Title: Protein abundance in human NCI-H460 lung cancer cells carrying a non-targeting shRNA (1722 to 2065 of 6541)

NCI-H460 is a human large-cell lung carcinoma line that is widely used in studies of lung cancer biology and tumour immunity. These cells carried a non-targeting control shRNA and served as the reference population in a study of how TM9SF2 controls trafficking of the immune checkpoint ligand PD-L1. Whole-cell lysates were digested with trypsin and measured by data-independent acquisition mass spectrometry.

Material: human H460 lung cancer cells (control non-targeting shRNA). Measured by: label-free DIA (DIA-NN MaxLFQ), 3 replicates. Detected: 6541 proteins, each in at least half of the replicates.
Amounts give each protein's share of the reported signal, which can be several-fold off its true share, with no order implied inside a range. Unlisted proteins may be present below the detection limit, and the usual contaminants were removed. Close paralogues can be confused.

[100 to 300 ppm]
Gene	Protein name
AASDHPPT	L-aminoadipate-semialdehyde dehydrogenase-phosphopantetheinyl transferase
ABCB6	ATP-binding cassette sub-family B member 6
AFDN	Afadin
AGK	Acylglycerol kinase, mitochondrial
AGL	Glycogen debranching enzyme
ALDH16A1	Aldehyde dehydrogenase family 16 member A1
ANKFY1	Rabankyrin-5
ANP32E	Acidic leucine-rich nuclear phosphoprotein 32 family member E
ANXA6	Annexin A6
ARFGAP2	ADP-ribosylation factor GTPase-activating protein 2
BSDC1	BSD domain-containing protein 1
BTF3L4	Transcription factor BTF3 homolog 4
CCDC6	Coiled-coil domain-containing protein 6
CD47	Leukocyte surface antigen CD47
CDC123	Translation initiation factor eIF2 assembly protein
CFAP298	Cilia- and flagella-associated protein 298
CHID1	Chitinase domain-containing protein 1
CHMP1A	Charged multivesicular body protein 1a
CHMP1B	Charged multivesicular body protein 1b
CKS1B	Cyclin-dependent kinases regulatory subunit 1
CLUH	Clustered mitochondria protein homolog
CNPY3	Protein canopy homolog 3
COPS8	COP9 signalosome complex subunit 8
CPNE1	Copine-1
CTSZ	Cathepsin Z
CUL2	Cullin-2
DDI2	Protein DDI1 homolog 2
DDX24	ATP-dependent RNA helicase DDX24
DIS3	Exosome complex exonuclease RRP44
DUSP12	Dual specificity protein phosphatase 12
EMC2	ER membrane protein complex subunit 2
EMC7	Endoplasmic reticulum membrane protein complex subunit 7
EML2	Echinoderm microtubule-associated protein-like 2
ENY2	Transcription and mRNA export factor ENY2
EXOSC3	Exosome complex component RRP40
FDFT1	Squalene synthase
FRG1	Protein FRG1
FXR1	RNA-binding protein FXR1
GMDS	GDP-mannose 4,6 dehydratase
GNS	N-acetylglucosamine-6-sulfatase
GPS1	COP9 signalosome complex subunit 1
GSN	Gelsolin
GTPBP1	GTP-binding protein 1
HEXA	Beta-hexosaminidase subunit alpha
HIBCH	3-hydroxyisobutyryl-CoA hydrolase, mitochondrial
HPCAL1	Hippocalcin-like protein 1
IQGAP2	Ras GTPase-activating-like protein IQGAP2
IRF3	Interferon regulatory factor 3
KDM3B	Lysine-specific demethylase 3B
KLC1	Kinesin light chain 1
LNPEP	Leucyl-cystinyl aminopeptidase
LRRC40	Leucine-rich repeat-containing protein 40
LYPLA2	Acyl-protein thioesterase 2
LZTFL1	Leucine zipper transcription factor-like protein 1
MAGEC1	Melanoma-associated antigen C1
MCCC2	Methylcrotonoyl-CoA carboxylase beta chain, mitochondrial
METTL13	eEF1A lysine and N-terminal methyltransferase
MGST1	Microsomal glutathione S-transferase 1
MINDY3	Ubiquitin carboxyl-terminal hydrolase MINDY-3
MKI67	Proliferation marker protein Ki-67
MKRN2	E3 ubiquitin-protein ligase makorin-2
MPST	3-mercaptopyruvate sulfurtransferase
MRPL2	Large ribosomal subunit protein uL2m
MRPL37	Large ribosomal subunit protein mL37
MRPL43	Large ribosomal subunit protein mL43
MRPL50	Large ribosomal subunit protein mL50
MRPS15	Small ribosomal subunit protein uS15m
MTX1	Metaxin-1
NAPA	Alpha-soluble NSF attachment protein
NDUFB9	NADH dehydrogenase [ubiquinone] 1 beta subcomplex subunit 9
NDUFS3	NADH dehydrogenase [ubiquinone] iron-sulfur protein 3, mitochondrial
NELFA	Negative elongation factor A
NHLRC2	NHL repeat-containing protein 2
NIBAN2	Protein Niban 2
NIPSNAP1	Protein NipSnap homolog 1
NIT2	Omega-amidase NIT2
NKRF	NF-kappa-B-repressing factor
NLN	Neurolysin, mitochondrial
NOL9	Polynucleotide 5'-hydroxyl-kinase NOL9
NUF2	Kinetochore protein Nuf2
NUMA1	Nuclear mitotic apparatus protein 1
NUP107	Nuclear pore complex protein Nup107
NUP155	Nuclear pore complex protein Nup155
OPA1	Dynamin-like GTPase OPA1, mitochondrial
OTULIN	Ubiquitin thioesterase otulin
PABPN1	Polyadenylate-binding protein 2
PACSIN2	Protein kinase C and casein kinase substrate in neurons protein 2
PAK1	Serine/threonine-protein kinase PAK 1
PAPOLA	Poly(A) polymerase alpha
PAXX	Protein PAXX
PC	Pyruvate carboxylase, mitochondrial
PDCD11	Protein RRP5 homolog
PDLIM5	PDZ and LIM domain protein 5
PDLIM7	PDZ and LIM domain protein 7
PDXP	Chronophin
PEA15	Astrocytic phosphoprotein PEA-15
PGRMC2	Membrane-associated progesterone receptor component 2
PITRM1	Presequence protease, mitochondrial
PLOD3	Multifunctional procollagen lysine hydroxylase and glycosyltransferase LH3
POLD1	DNA polymerase delta catalytic subunit
POLDIP3	Polymerase delta-interacting protein 3
POLR2A	DNA-directed RNA polymerase II subunit RPB1
PPP1R7	Protein phosphatase 1 regulatory subunit 7
PPP1R8	Nuclear inhibitor of protein phosphatase 1
PREP	Prolyl endopeptidase
PRRC2A	Protein PRRC2A
PTCD3	Small ribosomal subunit protein mS39
PTGES2	Prostaglandin E synthase 2
PTPN23	Tyrosine-protein phosphatase non-receptor type 23
RAB10	Ras-related protein Rab-10
RAB18	Ras-related protein Rab-18
RABL6	Rab-like protein 6
RAE1	mRNA export factor RAE1
RANBP3	Ran-binding protein 3
RAP2C	Ras-related protein Rap-2c
RCN1	Reticulocalbin-1
REXO4	RNA exonuclease 4
RFC3	Replication factor C subunit 3
RIF1	Telomere-associated protein RIF1
RNASEH2A	Ribonuclease H2 subunit A
RPA3	Replication protein A 14 kDa subunit
RPAP3	RNA polymerase II-associated protein 3
RPF1	Ribosome production factor 1
RRAS	Ras-related protein R-Ras
SDF2L1	Stromal cell-derived factor 2-like protein 1
SEPTIN5	Septin-5
SESN2	Sestrin-2
SKIC8	Superkiller complex protein 8
SLC25A22	Mitochondrial glutamate carrier 1
SLK	STE20-like serine/threonine-protein kinase
SMCHD1	Structural maintenance of chromosomes flexible hinge domain-containing protein 1
SNAP23	Synaptosomal-associated protein 23
SNX5	Sorting nexin-5
SNX9	Sorting nexin-9
SPR	Sepiapterin reductase
STAT1	Signal transducer and activator of transcription 1-alpha/beta
SUCLG1	Succinate--CoA ligase [ADP/GDP-forming] subunit alpha, mitochondrial
SURF6	Surfeit locus protein 6
TARS2	Threonine--tRNA ligase, mitochondrial
TBC1D15	TBC1 domain family member 15
TGFB1	Transforming growth factor beta-1 proprotein
THOC1	THO complex subunit 1
TMEM126A	Transmembrane protein 126A
TOP2B	DNA topoisomerase 2-beta
TPT1	Translationally-controlled tumor protein
TRAPPC4	Trafficking protein particle complex subunit 4
TRAPPC5	Trafficking protein particle complex subunit 5
TRIP10	Cdc42-interacting protein 4
TRIP13	Pachytene checkpoint protein 2 homolog
TRMT1L	tRNA (guanine(27)-N(2))-dimethyltransferase
TRMT5	tRNA (guanine(37)-N(1))-methyltransferase
TWF2	Twinfilin-2
TXLNG	Gamma-taxilin
UBE2A	Ubiquitin-conjugating enzyme E2 A
UBR5	E3 ubiquitin-protein ligase UBR5
UBTF	Nucleolar transcription factor 1
UMPS	Uridine 5'-monophosphate synthase
UTP3	Something about silencing protein 10
VKORC1	Vitamin K epoxide reductase complex subunit 1
WDR26	WD repeat-containing protein 26
WDR70	WD repeat-containing protein 70
WDR82	WD repeat-containing protein 82
ZC3H15	Zinc finger CCCH domain-containing protein 15
ZCCHC8	Zinc finger CCHC domain-containing protein 8
ZFR	Zinc finger RNA-binding protein
ZNF622	Cytoplasmic 60S subunit biogenesis factor ZNF622

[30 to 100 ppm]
Gene	Name
AARS2	Alanine--tRNA ligase, mitochondrial
ABCB7	Iron-sulfur clusters transporter ABCB7, mitochondrial
ABHD14B	Putative protein-lysine deacylase ABHD14B
ANXA4	Annexin A4
APEH	Acylamino-acid-releasing enzyme
APMAP	Adipocyte plasma membrane-associated protein
AQR	RNA helicase aquarius
ARFIP1	Arfaptin-1
ARHGAP1	Rho GTPase-activating protein 1
ARPC5L	Actin-related protein 2/3 complex subunit 5-like protein
ASS1	Argininosuccinate synthase
ATR	Serine/threonine-protein kinase ATR
ATXN2	Ataxin-2
BMS1	Ribosome biogenesis protein BMS1 homolog
BUD31	Protein BUD31 homolog
C9orf78	Splicing factor C9orf78
CBR1	Carbonyl reductase [NADPH] 1
CCDC47	PAT complex subunit CCDC47
CCS	Copper chaperone for superoxide dismutase
CDC73	Parafibromin
CHMP2A	Charged multivesicular body protein 2a
CNP	2',3'-cyclic-nucleotide 3'-phosphodiesterase
COPS3	COP9 signalosome complex subunit 3
COPS7B	COP9 signalosome complex subunit 7b
COQ9	Ubiquinone biosynthesis protein COQ9, mitochondrial
COX7A2L	Cytochrome c oxidase subunit 7A2-like, mitochondrial
CPD	Carboxypeptidase D
CPOX	Oxygen-dependent coproporphyrinogen-III oxidase, mitochondrial
CPSF2	Cleavage and polyadenylation specificity factor subunit 2
CPT2	Carnitine O-palmitoyltransferase 2, mitochondrial
CREB1	Cyclic AMP-responsive element-binding protein 1
CTNND1	Catenin delta-1
CUL4B	Cullin-4B
CUL5	Cullin-5
CWC15	Spliceosome-associated protein CWC15 homolog
CYFIP1	Cytoplasmic FMR1-interacting protein 1
DCAF13	DDB1- and CUL4-associated factor 13
DCTD	Deoxycytidylate deaminase
DCTN4	Dynactin subunit 4
DDX47	Probable ATP-dependent RNA helicase DDX47
DDX52	Probable ATP-dependent RNA helicase DDX52
DHCR24	Delta(24)-sterol reductase
DHX36	ATP-dependent DNA/RNA helicase DHX36
DIMT1	Dimethyladenosine transferase
DPAGT1	UDP-N-acetylglucosamine--dolichyl-phosphate N-acetylglucosaminephosphotransferase
EIF4A2	Eukaryotic initiation factor 4A-II
ELP1	Elongator complex protein 1
ELP2	Elongator complex protein 2
ELP3	Elongator complex protein 3
EMC3	ER membrane protein complex subunit 3
EMC4	ER membrane protein complex subunit 4
EML4	Echinoderm microtubule-associated protein-like 4
EPB41L2	Band 4.1-like protein 2
EXOC4	Exocyst complex component 4
F11R	Junctional adhesion molecule A
FADS1	Acyl-CoA (8-3)-desaturase
FAF2	FAS-associated factor 2
FAM162A	Protein FAM162A
FAM50A	Protein FAM50A
GNAQ	Guanine nucleotide-binding protein G(q) subunit alpha
GNL1	Guanine nucleotide-binding protein-like 1
GPD2	Glycerol-3-phosphate dehydrogenase, mitochondrial
GPX4	Phospholipid hydroperoxide glutathione peroxidase GPX4
HDDC2	5'-deoxynucleotidase HDDC2
HINT2	Adenosine 5'-monophosphoramidase HINT2
HMGN5	High mobility group nucleosome-binding domain-containing protein 5
HSBP1	Heat shock factor-binding protein 1
HSD17B11	Estradiol 17-beta-dehydrogenase 11
IK	Protein Red
IKZF1	DNA-binding protein Ikaros
ILKAP	Integrin-linked kinase-associated serine/threonine phosphatase 2C
IMPDH1	Inosine-5'-monophosphate dehydrogenase 1
JMJD6	Bifunctional arginine demethylase and lysyl-hydroxylase JMJD6
KIF11	Kinesin-like protein KIF11
KMT2A	Histone-lysine N-methyltransferase 2A
KRR1	KRR1 small subunit processome component homolog
KYAT3	Kynurenine--oxoglutarate transaminase 3
LAMP2	Lysosome-associated membrane glycoprotein 2
LAMTOR3	Ragulator complex protein LAMTOR3
LANCL1	Glutathione S-transferase LANCL1
LIMS1	LIM and senescent cell antigen-like-containing domain protein 1
LRBA	Lipopolysaccharide-responsive and beige-like anchor protein
LYRM7	Complex III assembly factor LYRM7
MAGEC2	Melanoma-associated antigen C2
MANF	Mesencephalic astrocyte-derived neurotrophic factor
MAP2K2	Dual specificity mitogen-activated protein kinase kinase 2
ME2	NAD-dependent malic enzyme, mitochondrial
MMS19	MMS19 nucleotide excision repair protein homolog
MRI1	Methylthioribose-1-phosphate isomerase
MRPL10	Large ribosomal subunit protein uL10m
MRPL22	Large ribosomal subunit protein uL22m
MRPL44	Large ribosomal subunit protein mL44
MRPL46	Large ribosomal subunit protein mL46
MRPL58	Large ribosomal subunit protein mL62
MRPS31	Small ribosomal subunit protein mS31
MTX2	Metaxin-2
MYO9B	Unconventional myosin-IXb
NARS2	Asparaginyl-tRNA synthetase
NAXE	NAD(P)H-hydrate epimerase
NCAPG	Condensin complex subunit 3
NCOA5	Nuclear receptor coactivator 5
NDUFA11	NADH dehydrogenase [ubiquinone] 1 alpha subcomplex subunit 11
NDUFC2	NADH dehydrogenase [ubiquinone] 1 subunit C2
NIBAN1	Protein Niban 1
NMI	N-myc-interactor
NOC3L	Nucleolar complex protein 3 homolog
NOL11	Nucleolar protein 11
NOP16	Nucleolar protein 16
NUDT3	Diphosphoinositol polyphosphate phosphohydrolase 1
NUP188	Nucleoporin NUP188
NUP88	Nuclear pore complex protein Nup88
PCYT2	Ethanolamine-phosphate cytidylyltransferase
PELO	Protein pelota homolog
PELP1	Proline-, glutamic acid- and leucine-rich protein 1
PHC2	Polyhomeotic-like protein 2
PIGK	GPI-anchor transamidase
PKP3	Plakophilin-3
PLRG1	Pleiotropic regulator 1
POLR2E	DNA-directed RNA polymerases I, II, and III subunit RPABC1
PPIE	Peptidyl-prolyl cis-trans isomerase E
PPIP5K2	Inositol hexakisphosphate and diphosphoinositol-pentakisphosphate kinase 2
PPP2R1B	Serine/threonine-protein phosphatase 2A 65 kDa regulatory subunit A beta isoform
PPP2R5C	Serine/threonine-protein phosphatase 2A 56 kDa regulatory subunit gamma isoform
PPP2R5D	Serine/threonine-protein phosphatase 2A 56 kDa regulatory subunit delta isoform
PPWD1	Peptidylprolyl isomerase domain and WD repeat-containing protein 1
PRCP	Lysosomal Pro-X carboxypeptidase
PRP4K	Serine/threonine-protein kinase PRP4 homolog
PRPF38B	Pre-mRNA-splicing factor 38B
PSMD10	26S proteasome non-ATPase regulatory subunit 10
PSME4	Proteasome activator complex subunit 4
PTP4A2	Protein tyrosine phosphatase type IVA 2
RABGGTB	Geranylgeranyl transferase type-2 subunit beta
RAP1A	Ras-related protein Rap-1A
RBBP5	Retinoblastoma-binding protein 5
RBM15	RNA-binding protein 15
RBM17	Splicing factor 45
REXO2	Oligoribonuclease, mitochondrial
RMDN1	Regulator of microtubule dynamics protein 1
ROCK2	Rho-associated protein kinase 2
RSL24D1	Probable ribosome biogenesis protein RLP24
SCML2	Sex comb on midleg-like protein 2
SCO1	Protein SCO1 homolog, mitochondrial
SMARCC1	SWI/SNF complex subunit SMARCC1
SMIM20	Small integral membrane protein 20
SMNDC1	Survival of motor neuron-related-splicing factor 30
SOCS2	Suppressor of cytokine signaling 2
SPTA1	Spectrin alpha chain, erythrocytic 1
SQSTM1	Sequestosome-1
STAG2	Cohesin subunit SA-2
STAT3	Signal transducer and activator of transcription 3
STING1	Stimulator of interferon genes protein
SUCLA2	Succinate--CoA ligase [ADP-forming] subunit beta, mitochondrial
SUGP2	SURP and G-patch domain-containing protein 2
SUMO3	Small ubiquitin-related modifier 3
SYMPK	Symplekin
TBCE	Tubulin-specific chaperone E
THOC5	THO complex subunit 5
TMOD3	Tropomodulin-3
TNPO3	Transportin-3
TOX4	TOX high mobility group box family member 4
TSC2	Tuberin
TTC4	Tetratricopeptide repeat protein 4
TYMS	Thymidylate synthase
UBE2G2	Ubiquitin-conjugating enzyme E2 G2
UBE2Z	Ubiquitin-conjugating enzyme E2 Z
UBXN4	UBX domain-containing protein 4
UFSP2	Ufm1-specific protease 2
UNC13D	Protein unc-13 homolog D
UNC45A	Protein unc-45 homolog A
UTP20	Small subunit processome component 20 homolog
UTP25	U3 small nucleolar RNA-associated protein 25 homolog
VAPB	Vesicle-associated membrane protein-associated protein B/C
VMP1	Vacuole membrane protein 1
VPS28	Vacuolar protein sorting-associated protein 28 homolog
WDR33	pre-mRNA 3' end processing protein WDR33
YME1L1	ATP-dependent zinc metalloprotease YME1L1
ZMPSTE24	CAAX prenyl protease 1 homolog
ZYX	Zyxin